# Saccharomyces cerevisiae TEF1 – Elongation factor 1-alpha [P02994]

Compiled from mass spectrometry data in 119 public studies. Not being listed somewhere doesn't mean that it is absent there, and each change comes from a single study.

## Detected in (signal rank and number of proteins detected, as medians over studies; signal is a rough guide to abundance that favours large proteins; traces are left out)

  cultured cells  rank 5 of 2800 (95 studies, middle half 2 to 8)
  meiotic cells  rank 6 of 2600 (1 study)
  colonies  rank 6 of 2500 (1 study)
  yeast bread (Triticum aestivum with Saccharomyces cerevisiae)  rank 60 of 1400 (1 study)

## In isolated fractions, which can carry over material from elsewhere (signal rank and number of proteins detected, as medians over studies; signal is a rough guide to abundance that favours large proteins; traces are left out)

  cultured cells, chromatin  rank 1 of 4300 (2 studies)
  cultured cells, 6,000 g pellet  rank 1 of 4000 (1 study)
  cultured cells, 3,000 g pellet  rank 1 of 3900 (1 study)
  cultured cells, 1,000 g pellet  rank 1 of 3900 (1 study)
  cultured cells, 12,000 g pellet  rank 1 of 3600 (1 study)
  cultured cells, crude membranes  rank 1 of 3500 (1 study)
  cultured cells, 24,000 g pellet  rank 1 of 3400 (1 study)
  cultured cells, insoluble fraction  rank 1 of 3000 (2 studies)
  cultured cells, nucleus  rank 2 of 3400 (2 studies, 1 to 3)
  cultured cells, 78,000 g pellet  rank 2 of 2800 (1 study)
  cultured cells, pellet fraction (high molecular weight complexes)  rank 2 of 830 (1 study)
  cultured cells, cytosol  rank 4 of 2600 (1 study)
  cultured cells, monosome fraction F1  rank 3 of 1000 (1 study)
  cultured cells, polysome fraction F2 (disomes)  rank 3 of 920 (1 study)
  cultured cells, soluble fraction  rank 6 of 2200 (4 studies, 1 to 7)
  cultured cells, ribosomes  rank 16 of 1900 (1 study)
  cultured cells, heavy polysome fraction F5  rank 11 of 680 (1 study)
  cultured cells, polysome fraction F3  rank 13 of 840 (1 study)
  cultured cells, polysome fraction F4  rank 13 of 810 (1 study)
  cultured cells, vacuoles  rank 22 of 1600 (4 studies, 2 to 38)
  cultured cells, size-exclusion fraction 5 (high molecular weight)  rank 14 of 610 (1 study)
  cultured cells, carbonate-washed membranes  rank 33 of 2900 (1 study)
  cultured cells, size-exclusion fraction 6 (high molecular weight)  rank 19 of 580 (1 study)
  cultured cells, mitochondria  rank 52 of 2700 (4 studies, 9 to 100)
  cultured cells, vacuolar membrane  rank 52 of 2600 (1 study)
  cultured cells, ER membranes, Rtn1 immunoisolation  rank 79 of 2300 (1 study)
  cultured cells, ER membranes, Elo3 immunoisolation  rank 99 of 2100 (1 study)

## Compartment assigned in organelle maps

  cytosol  yeast cells
  nucleus (UniProt gives cytoplasm and cytoskeleton)  yeast cells

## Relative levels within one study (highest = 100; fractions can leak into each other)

  fractions of cultured cells: crude membranes 100, whole 80, carbonate-washed membranes 30, ER membranes, Rtn1 immunoisolation 19
  fractions of cultured cells: 78,000 g pellet 100, 24,000 g pellet 54, cytosol 54, 12,000 g pellet 45, down to 3,000 g pellet 40

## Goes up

  Saccharomyces cerevisiae cells; 42 °C for 60 min vs 25 °C, wild type: 1.7× (n=3)
  sucrose gradient fractions of formaldehyde-crosslinked cytoplasmic extracts from Saccharomyces cerevisiae BY4741 cells; 0.45 mM H2O2 (15 min) vs untreated, monosome fraction: 1.7× (n=4)

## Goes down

  Saccharomyces cerevisiae cells; 37 °C for 60 min vs 25 °C, wild type: 1.5× (n=3)
  baker's yeast cells; FAS2 promoter and 5' UTR swap vs wild type: 1.5× (n=4)

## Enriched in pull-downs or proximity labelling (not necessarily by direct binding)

  TAP-tag purifications from Saccharomyces cerevisiae cells vs total protein extract of Saccharomyces cerevisiae cells; Lsm1-TAP pull-down vs total extract: 3.4× (n=3)
  TAP-tag purifications from Saccharomyces cerevisiae cells vs total protein extract of Saccharomyces cerevisiae cells; Lsm7-TAP pull-down vs total extract: 4.7× (n=3)
  TAP-tag purifications from Saccharomyces cerevisiae cells vs total protein extract of Saccharomyces cerevisiae cells; Pab1-TAP pull-down vs total extract: 6.1× (n=3)
  TAP-tag purifications from Saccharomyces cerevisiae cells vs total protein extract of Saccharomyces cerevisiae cells; Pat1-TAP pull-down vs total extract: 4.5× (n=3)

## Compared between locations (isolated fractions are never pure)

  Saccharomyces cerevisiae cells expressing Elo3 bait grown in SCD complete medium; Elo3-isolated ER membranes vs whole cell lysate: 1.6× lower (n=3)
  Saccharomyces cerevisiae cells expressing Rtn1 bait grown in SCD complete medium; Rtn1-isolated ER membranes vs whole cell lysate: 1.5× lower (n=3)

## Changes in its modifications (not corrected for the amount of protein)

  S157 phosphorylation (P02994): Saccharomyces cerevisiae cells grown in SD medium; 8 days of starvation vs exponential growth, both untreated: 4.3× higher (n=3)
  S163 phosphorylation (P02994): Saccharomyces cerevisiae cells grown in SD medium; 8 days of starvation vs exponential growth, both untreated: quantified only in day 8 untreated (n=3)
  S163 phosphorylation (P02994): Saccharomyces cerevisiae BY4741 cells; starvation vs exponential growth: 7.9× higher (n=2)
  S173 phosphorylation (P02994): Saccharomyces cerevisiae cells grown in SD medium; 8 days of starvation vs exponential growth, both untreated: quantified only in day 8 untreated (n=3)
  S173 phosphorylation (P02994): Saccharomyces cerevisiae wild-type cells grown in synthetic dextrose complete medium; nitrogen starvation vs exponential growth, wild type: 2.5× higher (n=6)
  S289 phosphorylation (P02994): Saccharomyces cerevisiae cells grown in SD medium; 8 days of starvation vs exponential growth, both untreated: 1.9× higher (n=3)
  S289 phosphorylation (P02994): Saccharomyces cerevisiae BY4741 cells; starvation vs exponential growth: 2.7× lower (n=2)
  S394 phosphorylation (P02994): Saccharomyces cerevisiae cells grown in SD medium; 8 days of starvation vs exponential growth, both untreated: 3× lower (n=3)
  S394 phosphorylation (P02994): Saccharomyces cerevisiae wild-type cells grown in synthetic dextrose complete medium; nitrogen starvation vs exponential growth, wild type: 1.5× higher (n=6)
  S438 phosphorylation (P02994): Saccharomyces cerevisiae cells grown in SD medium; 8 days of starvation vs exponential growth, both untreated: quantified only in day 8 untreated (n=3)
  S438 phosphorylation (P02994): Saccharomyces cerevisiae BY4741 cells; starvation vs exponential growth: 6.6× higher (n=2)
  T22 phosphorylation (P02994): Saccharomyces cerevisiae wild-type cells grown in synthetic dextrose complete medium; nitrogen starvation vs exponential growth, wild type: 12× lower (n=6)
  T38 phosphorylation (P02994): Saccharomyces cerevisiae BY4741 cells; starvation vs exponential growth: 12× higher (n=2)
  Y56 phosphorylation (P02994): Saccharomyces cerevisiae wild-type cells grown in synthetic dextrose complete medium; nitrogen starvation vs exponential growth, wild type: 1.7× higher (n=6)